== Glycine max Alpha/beta hydrolase fold-3 domain-containing protein (LOC100806530) ==

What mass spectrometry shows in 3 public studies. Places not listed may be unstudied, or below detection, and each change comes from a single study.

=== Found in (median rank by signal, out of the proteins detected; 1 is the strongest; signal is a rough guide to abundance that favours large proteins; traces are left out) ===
• root; #410 of 5500 (1 study)
• radicle; #580 of 3100 (1 study)
• leaf; #1200 of 7200 (1 study)

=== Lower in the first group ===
• 50 mM CaCl2 vs water, in radicles of germinating soybean seeds: 2.4× (n=3)